**Felis catus BCAT2, Branched-chain-amino-acid aminotransferase**

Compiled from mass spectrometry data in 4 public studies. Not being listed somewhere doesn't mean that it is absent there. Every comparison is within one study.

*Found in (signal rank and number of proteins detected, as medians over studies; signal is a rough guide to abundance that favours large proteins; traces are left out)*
* renal medulla; #290 of 2400 (1 study)
* renal cortex; #530 of 2600 (1 study)
* skeletal muscle; #600 of 2100 (1 study)
* heart; #310 of 530 (1 study)
* oocytes; #980 of 3200 (1 study)